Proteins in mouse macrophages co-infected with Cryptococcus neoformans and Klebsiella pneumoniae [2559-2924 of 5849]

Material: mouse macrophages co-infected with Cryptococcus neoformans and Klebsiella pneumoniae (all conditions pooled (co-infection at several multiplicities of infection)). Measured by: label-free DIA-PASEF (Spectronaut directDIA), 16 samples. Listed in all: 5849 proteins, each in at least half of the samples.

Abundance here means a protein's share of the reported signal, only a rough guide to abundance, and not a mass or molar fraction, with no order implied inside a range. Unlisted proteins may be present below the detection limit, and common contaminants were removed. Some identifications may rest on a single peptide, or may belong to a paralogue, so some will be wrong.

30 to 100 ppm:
Gene	Accession	Description	Organism
Abcf3	Q8K268	ATP-binding cassette sub-family F member 3	Mus musculus
Abhd14b	Q8VCR7	Putative protein-lysine deacylase ABHD14B	Mus musculus
Abraxas2	Q3TCJ1	BRISC complex subunit Abraxas 2	Mus musculus
Acox3	Q9EPL9	Peroxisomal acyl-coenzyme A oxidase 3	Mus musculus
Akap10	O88845	A-kinase anchor protein 10, mitochondrial	Mus musculus
Aldh1l1	Q8R0Y6	Cytosolic 10-formyltetrahydrofolate dehydrogenase	Mus musculus
Ap3s1	Q9DCR2	AP-3 complex subunit sigma-1	Mus musculus
Arfgef2	A2A5R2	Brefeldin A-inhibited guanine nucleotide-exchange protein 2	Mus musculus
Arfip1	G5E8V9	Arfaptin-1	Mus musculus
Arln	Q99M08	Sarcoplasmic/endoplasmic reticulum calcium ATPase regulator ARLN	Mus musculus
Armc1	Q9D7A8	Armadillo repeat-containing protein 1	Mus musculus
Armc10	Q9D0L7	Armadillo repeat-containing protein 10	Mus musculus
Arpp19	P56212	cAMP-regulated phosphoprotein 19	Mus musculus
Atf3	Q60765	Cyclic AMP-dependent transcription factor ATF-3	Mus musculus
Bcl10	Q9Z0H7	B-cell lymphoma/leukemia 10	Mus musculus
Brd2	Q7JJ13	Bromodomain-containing protein 2	Mus musculus
Casp3	P70677	Caspase-3	Mus musculus
Ccdc124	Q9D8X2	Coiled-coil domain-containing protein 124	Mus musculus
Ccdc9	Q8VC31	Coiled-coil domain-containing protein 9	Mus musculus
Cd2bp2	Q9CWK3	CD2 antigen cytoplasmic tail-binding protein 2	Mus musculus
Cdk17	Q8K0D0	Cyclin-dependent kinase 17	Mus musculus
Cfap418	Q3UJP5	Cilia- and flagella-associated protein 418	Mus musculus
Chaf1b	Q9D0N7	Chromatin assembly factor 1 subunit B	Mus musculus
Chid1	Q922Q9	Chitinase domain-containing protein 1	Mus musculus
Cip2a	Q8BWY9	Protein CIP2A	Mus musculus
Cisd1	Q91WS0	CDGSH iron-sulfur domain-containing protein 1	Mus musculus
Clasp1	Q80TV8	CLIP-associating protein 1	Mus musculus
CNA02220	Q5KPM8	60s ribosomal protein l30-1 (L32), putative	Cryptococcus neoformans
CNB03500	Q5KLZ6	Cytochrome c oxidase subunit 6, mitochondrial	Cryptococcus neoformans
CNB04580	Q5KLP2	ATP synthase subunit d, mitochondrial	Cryptococcus neoformans
CNC00990	Q5KL26	ATP synthase subunit 4	Cryptococcus neoformans
CND01180	Q5KIZ7	F-type H+-transporting ATPase subunit H	Cryptococcus neoformans
CND02790	Q5KIJ0	Small ribosomal subunit protein uS15 N-terminal domain-containing protein	Cryptococcus neoformans
CNM01190	Q5K7V1	GTPase, putative	Cryptococcus neoformans
Coa7	Q921H9	Cytochrome c oxidase assembly factor 7	Mus musculus
Cog5	Q8C0L8	Conserved oligomeric Golgi complex subunit 5	Mus musculus
Comtd1	Q8BIG7	Catechol O-methyltransferase domain-containing protein 1	Mus musculus
Coq4	Q8BGB8	Ubiquinone biosynthesis protein COQ4 homolog, mitochondrial	Mus musculus
Cox15	Q8BJ03	Heme A synthase COX15	Mus musculus
Cox6c	Q9CPQ1	Cytochrome c oxidase subunit 6C	Mus musculus
Cryl1	Q99KP3	Lambda-crystallin homolog	Mus musculus
Csnk1d	Q9DC28	Casein kinase I isoform delta	Mus musculus
Cstf1	Q99LC2	Cleavage stimulation factor subunit 1	Mus musculus
Ctr9	Q62018	RNA polymerase-associated protein CTR9 homolog	Mus musculus
Cwf19l1	Q8CI33	CWF19-like protein 1	Mus musculus
Dbt	P53395	Lipoamide acyltransferase component of branched-chain alpha-keto acid dehydrogenase complex, mitochondrial	Mus musculus
Dda1	Q9D9Z5	DET1- and DDB1-associated protein 1	Mus musculus
Ddi2	A2ADY9	Protein DDI1 homolog 2	Mus musculus
Deptor	Q570Y9	DEP domain-containing mTOR-interacting protein	Mus musculus
Dnaaf10	Q8BGF3	Dynein axonemal assembly factor 10	Mus musculus
Dnajc2	P54103	DnaJ homolog subfamily C member 2	Mus musculus
Dnase2	P56542	Deoxyribonuclease-2-alpha	Mus musculus
Dock11	A2AF47	Dedicator of cytokinesis protein 11	Mus musculus
Dok2	O70469	Docking protein 2	Mus musculus
Dok3	Q9QZK7	Docking protein 3	Mus musculus
Dpm3	Q9D1Q4	Dolichol-phosphate mannosyltransferase subunit 3	Mus musculus
Emc7	Q9EP72	Endoplasmic reticulum membrane protein complex subunit 7	Mus musculus
Eps15l1	Q60902	Epidermal growth factor receptor substrate 15-like 1	Mus musculus
Exosc5	Q9CRA8	Exosome complex component RRP46	Mus musculus
Fam136a	Q9CR98	Protein FAM136A	Mus musculus
Fdx2	Q9CPW2	Ferredoxin-2, mitochondrial	Mus musculus
Gdpd1	Q9CRY7	Lysophospholipase D GDPD1	Mus musculus
Gltp	Q9JL62	Glycolipid transfer protein	Mus musculus
Gpsm3	Q3U1Z5	G-protein-signaling modulator 3	Mus musculus
Gtf3c4	Q8BMQ2	General transcription factor 3C polypeptide 4	Mus musculus
Helb	Q6NVF4	DNA helicase B	Mus musculus
Hmgn5	Q9JL35	High mobility group nucleosome-binding domain-containing protein 5	Mus musculus
Hsd17b11	Q9EQ06	Estradiol 17-beta-dehydrogenase 11	Mus musculus
Hspa14	Q99M31	Heat shock 70 kDa protein 14	Mus musculus
Itsn1	Q9Z0R4	Intersectin-1	Mus musculus
Jak1	P52332	Tyrosine-protein kinase JAK1	Mus musculus
Kdm1a	Q6ZQ88	Lysine-specific histone demethylase 1A	Mus musculus
Klhdc4	Q921I2	Kelch domain-containing protein 4	Mus musculus
Man2a1	P27046	Alpha-mannosidase 2	Mus musculus
Map4k4	P97820	Mitogen-activated protein kinase kinase kinase kinase 4	Mus musculus
Mindy3	Q9CV28	Ubiquitin carboxyl-terminal hydrolase MINDY-3	Mus musculus
Mlh1	Q9JK91	DNA mismatch repair protein Mlh1	Mus musculus
Mob4	Q6PEB6	MOB-like protein phocein	Mus musculus
Mon2	Q80TL7	Protein MON2 homolog	Mus musculus
Mospd2	Q9CWP6	Motile sperm domain-containing protein 2	Mus musculus
Mrpl2	Q9D773	Large ribosomal subunit protein uL2m	Mus musculus
Myo9b	Q9QY06	Unconventional myosin-IXb	Mus musculus
Naa35	Q6PHQ8	N-alpha-acetyltransferase 35, NatC auxiliary subunit	Mus musculus
Naxe	Q8K4Z3	NAD(P)H-hydrate epimerase	Mus musculus
Ncln	Q8VCM8	BOS complex subunit NCLN	Mus musculus
Ndufc2	Q9CQ54	NADH dehydrogenase [ubiquinone] 1 subunit C2	Mus musculus
Noa1	Q9JJG9	Nitric oxide-associated protein 1	Mus musculus
Npc1	O35604	NPC intracellular cholesterol transporter 1	Mus musculus
Nt5dc1	Q8C5P5	5'-nucleotidase domain-containing protein 1	Mus musculus
Nup188	Q6ZQH8	Nucleoporin NUP188	Mus musculus
Opa1	P58281	Dynamin-like GTPase OPA1, mitochondrial	Mus musculus
Orc2	Q60862	Origin recognition complex subunit 2	Mus musculus
Orc6	Q9WUJ8	Origin recognition complex subunit 6	Mus musculus
Oxsr1	Q6P9R2	Serine/threonine-protein kinase OSR1	Mus musculus
Papss2	O88428	Bifunctional 3'-phosphoadenosine 5'-phosphosulfate synthase 2	Mus musculus
Parp14	Q2EMV9	Protein mono-ADP-ribosyltransferase PARP14	Mus musculus
Pbk	Q9JJ78	Lymphokine-activated killer T-cell-originated protein kinase	Mus musculus
Pcm1	Q9R0L6	Pericentriolar material 1 protein	Mus musculus
Pecr	Q99MZ7	Peroxisomal trans-2-enoyl-CoA reductase	Mus musculus
Pet117	P0DJF2	Protein PET117 homolog, mitochondrial	Mus musculus
Pfdn6	Q03958	Prefoldin subunit 6	Mus musculus
Pgam5	Q8BX10	Serine/threonine-protein phosphatase PGAM5, mitochondrial	Mus musculus
Phc2	Q9QWH1	Polyhomeotic-like protein 2	Mus musculus
Pih1d1	Q9CQJ2	PIH1 domain-containing protein 1	Mus musculus
Poldip3	Q8BG81	Polymerase delta-interacting protein 3	Mus musculus
Ppan	Q91YU8	Suppressor of SWI4 1 homolog	Mus musculus
Ppih	Q9D868	Peptidyl-prolyl cis-trans isomerase H	Mus musculus
Ppp4r2	Q0VGB7	Serine/threonine-protein phosphatase 4 regulatory subunit 2	Mus musculus
Ppp4r3a	Q6P2K6	Serine/threonine-protein phosphatase 4 regulatory subunit 3A	Mus musculus
Prkd3	Q8K1Y2	Serine/threonine-protein kinase D3	Mus musculus
Ptcd2	Q8R3K3	Pentatricopeptide repeat-containing protein 2, mitochondrial	Mus musculus
Ptpn11	P35235	Tyrosine-protein phosphatase non-receptor type 11	Mus musculus
Pum3	Q8BKS9	Pumilio homolog 3	Mus musculus
Rab11fip5	Q8R361	Rab11 family-interacting protein 5	Mus musculus
Rab32	Q9CZE3	Ras-related protein Rab-32	Mus musculus
Rars2	Q3U186	Probable arginine--tRNA ligase, mitochondrial	Mus musculus
Rbm26	Q6NZN0	RNA-binding protein 26	Mus musculus
Rbm33	Q9CXK9	RNA-binding protein 33	Mus musculus
Rbm5	Q91YE7	RNA-binding protein 5	Mus musculus
Rgs19	Q9CX84	Regulator of G-protein signaling 19	Mus musculus
Rpf1	Q7TND5	Ribosome production factor 1	Mus musculus
Rpp38	Q80UU2	Ribonuclease P protein subunit p38	Mus musculus
Rrm2	P11157	Ribonucleoside-diphosphate reductase subunit M2	Mus musculus
Rrp1	P56183	Ribosomal RNA processing protein 1 homolog A	Mus musculus
Rrp7a	Q9D1C9	Ribosomal RNA-processing protein 7 homolog A	Mus musculus
Rufy2	Q8R4C2	RUN and FYVE domain-containing protein 2	Mus musculus
S100a11	P50543	Protein S100-A11	Mus musculus
Sash3	Q8K352	SAM and SH3 domain-containing protein 3	Mus musculus
Scamp3	O35609	Secretory carrier-associated membrane protein 3	Mus musculus
Scarb2	O35114	Lysosome membrane protein 2	Mus musculus
Sec16a	E9QAT4	Protein transport protein Sec16A	Mus musculus
Serpinb1a	Q9D154	Leukocyte elastase inhibitor A	Mus musculus
Sfxn3	Q91V61	Sideroflexin-3	Mus musculus
Sipa1	P46062	Signal-induced proliferation-associated protein 1	Mus musculus
Snx30	Q8CE50	Sorting nexin-30	Mus musculus
Snx8	Q8CFD4	Sorting nexin-8	Mus musculus
Spryd4	Q91WK1	SPRY domain-containing protein 4	Mus musculus
Srpk2	O54781	SRSF protein kinase 2	Mus musculus
Stau1	Q9Z108	Double-stranded RNA-binding protein Staufen homolog 1	Mus musculus
Sts	P50427	Steryl-sulfatase	Mus musculus
Tbcc	Q8VCN9	Tubulin-specific chaperone C	Mus musculus
Tbrg1	Q3UB74	Transforming growth factor beta regulator 1	Mus musculus
Tfip11	Q9ERA6	Tuftelin-interacting protein 11	Mus musculus
Thoc5	Q8BKT7	THO complex subunit 5 homolog	Mus musculus
Thoc6	Q5U4D9	THO complex subunit 6 homolog	Mus musculus
Tmem230	Q8CIB6	Transmembrane protein 230	Mus musculus
Tmsb4x	P20065	Thymosin beta-4	Mus musculus
Trappc3	O55013	Trafficking protein particle complex subunit 3	Mus musculus
Trub1	Q8C0D0	Pseudouridylate synthase TRUB1	Mus musculus
Txn2	P97493	Thioredoxin, mitochondrial	Mus musculus
Txndc9	Q9CQ79	Thioredoxin domain-containing protein 9	Mus musculus
Ube2q1	Q7TSS2	Ubiquitin-conjugating enzyme E2 Q1	Mus musculus
Ube3c	Q80U95	Ubiquitin-protein ligase E3C	Mus musculus
Washc5	Q8C2E7	WASH complex subunit 5	Mus musculus
Wdfy2	Q8BUB4	WD repeat and FYVE domain-containing protein 2	Mus musculus
Wdr11	Q8K1X1	WD repeat-containing protein 11	Mus musculus
Wdr82	Q8BFQ4	WD repeat-containing protein 82	Mus musculus
Yipf4	Q8C407	Protein YIPF4	Mus musculus
Zc3h4	Q6ZPZ3	Zinc finger CCCH domain-containing protein 4	Mus musculus
Znf207	Q9JMD0	BUB3-interacting and GLEBS motif-containing protein ZNF207	Mus musculus
Znfx1	Q8R151	NFX1-type zinc finger-containing protein 1	Mus musculus
Znhit6	Q3UFB2	Box C/D snoRNA protein 1	Mus musculus

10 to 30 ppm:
Symbol	Protein id	Protein name	Organism
Aatf	Q9JKX4	Protein AATF	Mus musculus
Abcd1	P48410	ATP-binding cassette sub-family D member 1	Mus musculus
Acbd6	Q9D061	Acyl-CoA-binding domain-containing protein 6	Mus musculus
Acsf2	Q8VCW8	Medium-chain acyl-CoA ligase ACSF2, mitochondrial	Mus musculus
Adpgk	Q8VDL4	ADP-dependent glucokinase	Mus musculus
Agap3	Q8VHH5	Arf-GAP with GTPase, ANK repeat and PH domain-containing protein 3	Mus musculus
Agfg1	Q8K2K6	Arf-GAP domain and FG repeat-containing protein 1	Mus musculus
Akap8	Q9DBR0	A-kinase anchor protein 8	Mus musculus
Anapc4	Q91W96	Anaphase-promoting complex subunit 4	Mus musculus
Arhgap10	Q6Y5D8	Rho GTPase-activating protein 10	Mus musculus
Arhgap25	Q8BYW1	Rho GTPase-activating protein 25	Mus musculus
Armc6	Q8BNU0	Armadillo repeat-containing protein 6	Mus musculus
Atp6v1d	P57746	V-type proton ATPase subunit D	Mus musculus
Aurkb	O70126	Aurora kinase B	Mus musculus
Aven	Q9D9K3	Cell death regulator Aven	Mus musculus
B4galt1	P15535	Beta-1,4-galactosyltransferase 1	Mus musculus
Bag1	Q60739	BAG family molecular chaperone regulator 1	Mus musculus
Bckdk	O55028	Branched-chain alpha-ketoacid dehydrogenase kinase	Mus musculus
Bclaf1	Q8K019	Bcl-2-associated transcription factor 1	Mus musculus
Bcs1l	Q9CZP5	Mitochondrial chaperone BCS1	Mus musculus
Bicd2	Q921C5	Protein bicaudal D homolog 2	Mus musculus
Capns1	O88456	Calpain small subunit 1	Mus musculus
Casp7	P97864	Caspase-7	Mus musculus
Ccdc12	Q8R344	Coiled-coil domain-containing protein 12	Mus musculus
Ccdc86	Q9JJ89	Coiled-coil domain-containing protein 86	Mus musculus
Ccdc88b	Q4QRL3	Coiled-coil domain-containing protein 88B	Mus musculus
Cdc27	A2A6Q5	Cell division cycle protein 27 homolog	Mus musculus
Cert1	Q9EQG9	Ceramide transfer protein	Mus musculus
Chd1l	Q9CXF7	Chromodomain-helicase-DNA-binding protein 1-like	Mus musculus
Chlsn	Q9CXL3	Cholesin	Mus musculus
Clpb	Q60649	Mitochondrial disaggregase	Mus musculus
CNB05030	Q5KLJ6	Structural constituent of ribosome, putative	Cryptococcus neoformans
CNC00160	Q5KLA7	phosphopyruvate hydratase	Cryptococcus neoformans
CNC03080	Q5KKG5	Pyruvate kinase	Cryptococcus neoformans
CNC03700	Q5KKA5	UTP--glucose-1-phosphate uridylyltransferase	Cryptococcus neoformans
CNC06100	Q5KJL6	Ribosomal protein S19, putative	Cryptococcus neoformans
CNC06400	Q5KJI8	histidine--tRNA ligase	Cryptococcus neoformans
CND05910	Q5KHN0	Large subunit ribosomal protein L22e	Cryptococcus neoformans
CNE01910	Q5KGY5	40S ribosomal protein S25	Cryptococcus neoformans
CNE03920	Q5KGE3	Ribosomal protein	Cryptococcus neoformans
CNF01520	Q5KFJ6	UDP-N-acetylglucosamine diphosphorylase	Cryptococcus neoformans
CNK02310	Q5K9D7	5-methyltetrahydropteroyltriglutamate--homocysteine S-methyltransferase	Cryptococcus neoformans
CNM01180	Q5K7V2	Hyaluronan/mRNA-binding protein domain-containing protein	Cryptococcus neoformans
CNM02070	Q5K7L0	Heat shock protein, putative	Cryptococcus neoformans
CNM02200	Q5K7J5	Allergen	Cryptococcus neoformans
Cpt2	P52825	Carnitine O-palmitoyltransferase 2, mitochondrial	Mus musculus
Crem	P27699	cAMP-responsive element modulator	Mus musculus
Crip1	P63254	Cysteine-rich protein 1	Mus musculus
Cul3	Q9JLV5	Cullin-3	Mus musculus
Cwc15	Q9JHS9	Spliceosome-associated protein CWC15 homolog	Mus musculus
Cyp20a1	Q8BKE6	Cytochrome P450 20A1	Mus musculus
Ddx56	Q9D0R4	Probable ATP-dependent RNA helicase DDX56	Mus musculus
Dennd4c	A6H8H2	DENN domain-containing protein 4C	Mus musculus
Dhrs7	Q9CXR1	Dehydrogenase/reductase SDR family member 7	Mus musculus
Dnajc10	Q9DC23	DnaJ homolog subfamily C member 10	Mus musculus
Dnajc17	Q91WT4	DnaJ homolog subfamily C member 17	Mus musculus
Dock1	Q8BUR4	Dedicator of cytokinesis protein 1	Mus musculus
Eef1akmt4	P0DPE0	EEF1A lysine methyltransferase 4	Mus musculus
Ehmt2	Q9Z148	Histone-lysine N-methyltransferase EHMT2	Mus musculus
Eps15	P42567	Epidermal growth factor receptor substrate 15	Mus musculus
Ercc6l	Q8BHK9	DNA excision repair protein ERCC-6-like	Mus musculus
Fads2	Q9Z0R9	Acyl-CoA 6-desaturase	Mus musculus
Faf1	P54731	FAS-associated factor 1	Mus musculus
Fam50a	Q9WV03	Protein FAM50A	Mus musculus
Fam98a	Q3TJZ6	Protein FAM98A	Mus musculus
Fbxo3	Q9DC63	F-box only protein 3	Mus musculus
Fyn	P39688	Tyrosine-protein kinase Fyn	Mus musculus
Gale	Q8R059	UDP-glucose 4-epimerase	Mus musculus
Galnt2	Q6PB93	Polypeptide N-acetylgalactosaminyltransferase 2	Mus musculus
Gatb	Q99JT1	Glutamyl-tRNA(Gln) amidotransferase subunit B, mitochondrial	Mus musculus
Gatd1	Q8BFQ8	Glutamine amidotransferase-like class 1 domain-containing protein 1	Mus musculus
Gfer	P56213	FAD-linked sulfhydryl oxidase ALR	Mus musculus
Glyr1	Q922P9	Cytokine-like nuclear factor N-PAC	Mus musculus
Gnl3l	Q6PGG6	Guanine nucleotide-binding protein-like 3-like protein	Mus musculus
Gtf3c5	Q8R2T8	General transcription factor 3C polypeptide 5	Mus musculus
Gtpbp1	O08582	GTP-binding protein 1	Mus musculus
Gtpbp8	Q9CY28	GTP-binding protein 8	Mus musculus
Guf1	Q8C3X4	Translation factor Guf1, mitochondrial	Mus musculus
Hccs	P53702	Holocytochrome c-type synthase	Mus musculus
Hmbs	P22907	Porphobilinogen deaminase	Mus musculus
Hmga2	P52927	High mobility group protein HMGI-C	Mus musculus
Hs1bp3	Q3TC93	HCLS1-binding protein 3	Mus musculus
Icam2	P35330	Intercellular adhesion molecule 2	Mus musculus
Ikbkb	O88351	Inhibitor of nuclear factor kappa-B kinase subunit beta	Mus musculus
Ints10	Q8K2A7	Integrator complex subunit 10	Mus musculus
Ints11	Q9CWS4	Integrator complex subunit 11	Mus musculus
Irf5	P56477	Interferon regulatory factor 5	Mus musculus
Kif1c	O35071	Kinesin-like protein KIF1C	Mus musculus
Ldah	Q8BVA5	Lipid droplet-associated hydrolase	Mus musculus
Ldlr	P35951	Low-density lipoprotein receptor	Mus musculus
Llgl1	Q80Y17	Lethal(2) giant larvae protein homolog 1	Mus musculus
Lpl	P11152	Lipoprotein lipase	Mus musculus
Lrch3	Q8BVU0	DISP complex protein LRCH3	Mus musculus
Man1b1	A2AJ15	Endoplasmic reticulum mannosyl-oligosaccharide 1,2-alpha-mannosidase	Mus musculus
Max	P28574	Protein max	Mus musculus
Mbd2	Q9Z2E1	Methyl-CpG-binding domain protein 2	Mus musculus
Mcub	Q810S1	Calcium uniporter regulatory subunit MCUb, mitochondrial	Mus musculus
Med27	Q9DB40	Mediator of RNA polymerase II transcription subunit 27	Mus musculus
Mef2d	Q63943	Myocyte-specific enhancer factor 2D	Mus musculus
Mfge8	P21956	Lactadherin	Mus musculus
Mms19	Q9D071	MMS19 nucleotide excision repair protein homolog	Mus musculus
Mocs3	A2BDX3	Adenylyltransferase and sulfurtransferase MOCS3	Mus musculus
Mrps10	Q80ZK0	Small ribosomal subunit protein uS10m	Mus musculus
Mrps18b	Q99N84	Small ribosomal subunit protein mS40	Mus musculus
Mrps26	Q80ZS3	Small ribosomal subunit protein mS26	Mus musculus
Mrps5	Q99N87	Small ribosomal subunit protein uS5m	Mus musculus
Mtss1	Q8R1S4	Protein MTSS 1	Mus musculus
Ndufaf2	Q59J78	NADH dehydrogenase [ubiquinone] 1 alpha subcomplex assembly factor 2	Mus musculus
Ndufaf6	A2AIL4	NADH dehydrogenase (ubiquinone) complex I, assembly factor 6	Mus musculus
Ndufb4	Q9CQC7	NADH dehydrogenase [ubiquinone] 1 beta subcomplex subunit 4	Mus musculus
Ndufs4	Q9CXZ1	NADH dehydrogenase [ubiquinone] iron-sulfur protein 4, mitochondrial	Mus musculus
Nedd4l	Q8CFI0	E3 ubiquitin-protein ligase NEDD4-like	Mus musculus
Nelfe	P19426	Negative elongation factor E	Mus musculus
Nfatc2	Q60591	Nuclear factor of activated T-cells, cytoplasmic 2	Mus musculus
Nipsnap3b	Q9CQE1	Protein NipSnap homolog 3B	Mus musculus
Nmd3	Q99L48	60S ribosomal export protein NMD3	Mus musculus
Nop10	Q9CQS2	H/ACA ribonucleoprotein complex subunit 3	Mus musculus
Ntmt1	Q8R2U4	N-terminal Xaa-Pro-Lys N-methyltransferase 1	Mus musculus
Nufip2	Q5F2E7	FMR1-interacting protein NUFIP2	Mus musculus
Numb	Q9QZS3	Protein numb homolog	Mus musculus
Pgm3	Q9CYR6	Phosphoacetylglucosamine mutase	Mus musculus
Phf6	Q9D4J7	PHD finger protein 6	Mus musculus
Picalm	Q7M6Y3	Phosphatidylinositol-binding clathrin assembly protein	Mus musculus
Plp2	Q9R1Q7	Proteolipid protein 2	Mus musculus
Pole4	Q9CQ36	DNA polymerase epsilon subunit 4	Mus musculus
Polr3c	Q9D483	DNA-directed RNA polymerase III subunit RPC3	Mus musculus
Ppil3	Q9D6L8	Peptidyl-prolyl cis-trans isomerase-like 3	Mus musculus
Ppp2r5e	Q61151	Serine/threonine-protein phosphatase 2A 56 kDa regulatory subunit epsilon isoform	Mus musculus
Ppp4c	P97470	Serine/threonine-protein phosphatase 4 catalytic subunit	Mus musculus
Ppt1	O88531	Palmitoyl-protein thioesterase 1	Mus musculus
Prmt7	Q922X9	Protein arginine N-methyltransferase 7	Mus musculus
Prpsap1	Q9D0M1	Phosphoribosyl pyrophosphate synthase-associated protein 1	Mus musculus
Psmb9	O35522	Proteasome subunit beta type-9	Mus musculus
Q3U6N9	Q3U6N9	UPF0488 protein C8orf33 homolog	Mus musculus
Rab4b	Q91ZR1	Ras-related protein Rab-4B	Mus musculus
Rab7b	Q8VEA8	Ras-related protein Rab-7b	Mus musculus
Rabggtb	P53612	Geranylgeranyl transferase type-2 subunit beta	Mus musculus
Rabl6	Q5U3K5	Rab-like protein 6	Mus musculus
Ramac	Q9CQY2	RNA guanine-N7 methyltransferase activating subunit	Mus musculus
Rasa3	Q60790	Ras GTPase-activating protein 3	Mus musculus
Rbm10	Q99KG3	RNA-binding protein 10	Mus musculus
Rbm47	Q91WT8	RNA-binding protein 47	Mus musculus
Rbms2	Q8VC70	RNA-binding motif, single-stranded-interacting protein 2	Mus musculus
Rel	P15307	Proto-oncogene c-Rel	Mus musculus
Rlig1	Q8BHN7	RNA ligase 1	Mus musculus
Rmdn3	Q3UJU9	Regulator of microtubule dynamics protein 3	Mus musculus
Rnaseh2a	Q9CWY8	Ribonuclease H2 subunit A	Mus musculus
Rnps1	Q99M28	RNA-binding protein with serine-rich domain 1	Mus musculus
Rock1	P70335	Rho-associated protein kinase 1	Mus musculus
Rpp40	Q8R1F9	Ribonuclease P protein subunit p40	Mus musculus
Rxrb	P28704	Retinoic acid receptor RXR-beta	Mus musculus
Scfd1	Q8BRF7	Sec1 family domain-containing protein 1	Mus musculus
Seh1l	Q8R2U0	Nucleoporin SEH1	Mus musculus
Selenoi	Q80TA1	Ethanolaminephosphotransferase 1	Mus musculus
Sf3a2	Q62203	Splicing factor 3A subunit 2	Mus musculus
Sh3glb2	Q8R3V5	Endophilin-B2	Mus musculus
Sik3	Q6P4S6	Serine/threonine-protein kinase SIK3	Mus musculus
Slc16a1	P53986	Monocarboxylate transporter 1	Mus musculus
Slc25a10	Q9QZD8	Mitochondrial dicarboxylate carrier	Mus musculus
Slc39a6	Q8C145	Zinc transporter ZIP6	Mus musculus
Sltm	Q8CH25	SAFB-like transcription modulator	Mus musculus
Smad4	P97471	Mothers against decapentaplegic homolog 4	Mus musculus
Smarce1	O54941	SWI/SNF-related matrix-associated actin-dependent regulator of chromatin subfamily E member 1	Mus musculus
Smpd4	Q6ZPR5	Sphingomyelin phosphodiesterase 4	Mus musculus
Spag9	Q58A65	C-Jun-amino-terminal kinase-interacting protein 4	Mus musculus
Specc1	Q5SXY1	Cytospin-B	Mus musculus
Stambpl1	Q76N33	AMSH-like protease	Mus musculus
Stat3	P42227	Signal transducer and activator of transcription 3	Mus musculus
Stk38	Q91VJ4	Serine/threonine-protein kinase 38	Mus musculus
Tacc3	Q9JJ11	Transforming acidic coiled-coil-containing protein 3	Mus musculus
Tbc1d23	Q8K0F1	TBC1 domain family member 23	Mus musculus
Tbl1x	Q9QXE7	F-box-like/WD repeat-containing protein TBL1X	Mus musculus
TEF3	Q5KIM6	Elongation factor 3	Cryptococcus neoformans
Tex30	Q3TUU5	Testis-expressed protein 30	Mus musculus
Tfe3	Q64092	Transcription factor E3	Mus musculus
Thtpa	Q8JZL3	Thiamine-triphosphatase	Mus musculus
Tmed5	Q9CXE7	Transmembrane emp24 domain-containing protein 5	Mus musculus
Tmem205	Q91XE8	Transmembrane protein 205	Mus musculus
Tnfaip8l2	Q9D8Y7	Tumor necrosis factor alpha-induced protein 8-like protein 2	Mus musculus
Trappc2l	Q9JME7	Trafficking protein particle complex subunit 2-like protein	Mus musculus
Trim11	Q99PQ2	E3 ubiquitin-protein ligase TRIM11	Mus musculus
Trim32	Q8CH72	E3 ubiquitin-protein ligase TRIM32	Mus musculus
Trip13	Q3UA06	Pachytene checkpoint protein 2 homolog	Mus musculus
Trpv2	Q9WTR1	Transient receptor potential cation channel subfamily V member 2	Mus musculus
Ube2s	Q921J4	Ubiquitin-conjugating enzyme E2 S	Mus musculus
Ubr7	Q8BU04	Putative E3 ubiquitin-protein ligase UBR7	Mus musculus
Ufsp2	Q99K23	Ufm1-specific protease 2	Mus musculus
Ugdh	O70475	UDP-glucose 6-dehydrogenase	Mus musculus
Uhrf2	Q7TMI3	E3 ubiquitin-protein ligase UHRF2	Mus musculus
Unc45a	Q99KD5	Protein unc-45 homolog A	Mus musculus
Usp47	Q8BY87	Ubiquitin carboxyl-terminal hydrolase 47	Mus musculus
Virma	A2AIV2	Protein virilizer homolog	Mus musculus
Vps33b	P59016	Vacuolar protein sorting-associated protein 33B	Mus musculus
Vps36	Q91XD6	Vacuolar protein-sorting-associated protein 36	Mus musculus
Washc4	Q3UMB9	WASH complex subunit 4	Mus musculus
Wrnip1	Q91XU0	ATPase WRNIP1	Mus musculus
Xab2	Q9DCD2	Pre-mRNA-splicing factor SYF1	Mus musculus
Xdh	Q00519	Xanthine dehydrogenase/oxidase	Mus musculus
Ythdc1	E9Q5K9	YTH domain-containing protein 1	Mus musculus
Zbtb7a	O88939	Zinc finger and BTB domain-containing protein 7A	Mus musculus
Zc3hc1	Q80YV2	Zinc finger C3HC-type protein 1	Mus musculus
Zcchc10	Q9CX48	Zinc finger CCHC domain-containing protein 10	Mus musculus
Zfand5	O88878	AN1-type zinc finger protein 5	Mus musculus
Znf771	Q8BJ90	Zinc finger protein 771	Mus musculus